Title: CG10077, isoform A (CG10077) in Drosophila melanogaster

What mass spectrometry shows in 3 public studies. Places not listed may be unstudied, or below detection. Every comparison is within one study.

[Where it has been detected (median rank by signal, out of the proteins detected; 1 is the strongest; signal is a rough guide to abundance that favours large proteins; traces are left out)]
- whole body	no. 640 of 3100 (1 study)

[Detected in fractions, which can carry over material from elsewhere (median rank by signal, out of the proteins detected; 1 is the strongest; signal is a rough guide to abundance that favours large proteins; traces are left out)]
- embryo, nucleus	no. 320 of 3600 (1 study)
- S2 cells, lipid droplets	no. 1200 of 4100 (1 study)